Lipids of whole juvenile Dungeness crabs (Metacarcinus magister) reared at ambient pH and oxygen, positive ion mode

Dungeness crab megalopae were caught in light traps in Puget Sound and reared individually in flow-through seawater at present-day pH (7.85) and fully saturated dissolved oxygen (8.9 mg/L). They were kept for about a month, through the first juvenile instar and shortly past the moult to the second. Whole animals were then frozen, and lipids were extracted with methyl tert-butyl ether and profiled by reversed-phase liquid chromatography–mass spectrometry in positive ion mode. This group is the ambient reference in a factorial study of ocean acidification and low oxygen.

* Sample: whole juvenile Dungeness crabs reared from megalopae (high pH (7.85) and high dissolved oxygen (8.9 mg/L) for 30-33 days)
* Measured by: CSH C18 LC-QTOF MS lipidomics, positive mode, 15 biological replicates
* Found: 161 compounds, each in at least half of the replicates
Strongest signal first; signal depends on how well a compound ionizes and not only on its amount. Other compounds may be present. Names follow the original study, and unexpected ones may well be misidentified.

compound	detected_in
PC 38:6	15/15
PC 34:1	15/15
PC 36:5	15/15
PC 40:7	15/15
PC 36:4	15/15
PC 32:1	15/15
PC 38:5	15/15
PE 38:6	15/15
SM 34:1;O2	15/15
SM 36:1;O2	15/15
PC 40:6	15/15
PC 18:1_18:1	15/15
PC 36:2	15/15
PC 34:2	15/15
PC 36:1	15/15
PE O-38:5	15/15
SM 36:2;O2	15/15
PC O-38:5	15/15
Cholesterol	15/15
SM 32:1;O2	15/15
PC 33:1	15/15
PE O-38:6	15/15
DG 38:6	15/15
TG 16:0_16:0_22:6	15/15
PC 32:0	15/15
TG 16:0_18:1_22:6	15/15
PC O-40:6 or PC P-40:5	15/15
PC P-36:3 or PC O-36:4	15/15
TG 16:0_22:6_22:6	15/15
PC 34:3	15/15
PC 30:0	15/15
LPC 22:6	15/15
TG 16:0_20:5_22:6	15/15
TG 16:0_20:1_22:6	15/15
PC 38:7	15/15
PC 38:4	15/15
PC 35:1	15/15
PC 39:6	15/15
PC 36:3	15/15
TG 54:6	15/15
PC P-34:0 or PC O-34:1	15/15
TG 20:5_22:6_22:6	15/15
TG 62:13	15/15
PC P-34:1 or PC O-34:2	15/15
CE 22:6	15/15
PC 37:6	15/15
PC 36:6	15/15
TG 16:0_20:1_20:5	15/15
SM 38:2;O2	15/15
PC O-32:2	15/15
TG 54:5	15/15
PC 40:5	15/15
TG 58:8	15/15
TG 52:2	15/15
LPC 20:5	15/15
PC 35:2	15/15
TG 56:7	15/15
PC 38:2	15/15
SM 38:1;O2	15/15
CAR 22:6	15/15
TG 50:1	15/15
PC O-40:7 or PC P-40:6	15/15
TG 52:1	15/15
TG 60:8	15/15
TG 54:2	15/15
CAR 16:0	15/15
CAR 20:5	15/15
PC P-36:4 or PC O-36:5	11/15
PC 40:8	15/15
LPC 16:0	15/15
TG 62:12	15/15
TG 56:8	15/15
SM 36:0;O2	15/15
TG 54:3	15/15
PC 35:3	15/15
PC O-34:2	15/15
PE 38:4	15/15
TG 56:2	15/15
CAR 18:1	15/15
TG 16:1_22:6_22:6	15/15
TG 16:1_16:1_22:3	15/15
SM 34:0	15/15
DG 38:5	15/15
SM 33:1;O2	15/15
TG 56:6	15/15
TG 60:11	15/15
TG 58:12	15/15
TG 58:9	15/15
TG 52:3	15/15
TG 58:2	15/15
TG 56:3	15/15
TG 50:2	15/15
SM 40:2;O2	15/15
PC 37:4	15/15
CAR 18:0	15/15
PC 34:0	15/15
TG 57:7	15/15
PC O-32:1	15/15
TG 54:4	15/15
TG 52:4	15/15
TG 54:1	15/15
TG 58:6	15/15
TG 48:1	15/15
PC 38:3	15/15
CAR 20:1	15/15
PC 33:2	15/15
LPC O-16:0	15/15
PC P-38:3 or PC O-38:4	15/15
TG 60:2	15/15
PC 37:2	15/15
PC 30:1	15/15
TG 52:5	15/15
LPC 18:1	15/15
PC 31:0	15/15
PC O-32:0	15/15
SM 32:0;O2	15/15
PE P-36:4 or PE O-36:5	15/15
TG 53:2	15/15
PC 28:0	15/15
TG 56:1	15/15
PE 36:1	15/15
PC 34:4	15/15
TG 56:5	15/15
TG 58:10	15/15
TG 51:3	15/15
TG 56:4	15/15
PC 32:2	15/15
CE 20:5	15/15
PC P-34:2 or PC O-34:3	15/15
PC 42:6	15/15
PC O-36:3	15/15
TG 51:2	15/15
TG 58:4	15/15
TG 58:3	15/15
PC P-40:4 or PC O-40:5	15/15
TG 53:1	15/15
LPC 18:0	15/15
TG 53:3	15/15
TG 50:6	15/15
LPC 20:4	15/15
SM 42:2	15/15
TG 58:1	15/15
PC 33:0	15/15
SM 39:1;O2	15/15
TG 51:5	15/15
TG 56:9	15/15
SM 34:2;O2	15/15
TG 50:4	15/15
TG 51:1	15/15
LPC 22:5	15/15
LPC 16:1	15/15
LacCer 18:1;O2/16:0	15/15
TG 53:4	15/15
LPC 20:1	15/15
LPC P-16:0 or LPC O-16:1	15/15
TG 49:1	15/15
TG 46:1	15/15
TG 50:3	15/15
TG 48:2	15/15
TG 49:2	15/15
TG 51:4	15/15

Phosphatidylcholines lead the list, and many of the top species carry highly unsaturated chains such as PC 38:6, PC 36:5 and PC 40:7. Triacylglycerols rich in 22:6 and cholesteryl 22:6 also appear, consistent with the docosahexaenoic- and eicosapentaenoic-acid-rich lipids typical of marine invertebrates. Because whole animals were extracted, the profile mixes all tissues, including gut contents.